## Map3k15 (Mitogen-activated protein kinase kinase kinase 15), Mus musculus [A2AQW0]

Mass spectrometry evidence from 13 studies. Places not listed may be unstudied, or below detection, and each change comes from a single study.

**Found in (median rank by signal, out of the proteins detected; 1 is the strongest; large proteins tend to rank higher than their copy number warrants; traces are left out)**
spermatogonia [#2600 of 7300 (1 study)]
MIN6 cells [#2800 of 8300 (1 study)]
pancreatic islets [#2400 of 5900 (5 studies, 1700 to 3000)]
cortical GFP-negative cells [#3200 of 4700 (1 study)]
kidney [#5100 of 11000 (1 study)]
blood myeloid cells [#4200 of 6000 (1 study)]
liver [#4900 of 8100 (2 studies, 2700 to 7100)]
striatum [#5100 of 7800 (1 study)]

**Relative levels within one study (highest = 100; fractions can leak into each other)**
kidney 100, liver 39, brain 28

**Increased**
kidney of C57BL/6J mice; 4 weeks vs 1 week of age: 2.4× (n=10)
sorted male germ cells from mouse testis; zygotene vs leptotene spermatocytes: 1.9× (n=3)

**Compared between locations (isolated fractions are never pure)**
Mus musculus; kidney vs brain: 3.5× higher (n=2)
Mus musculus; liver vs brain: 3.1× higher (n=2)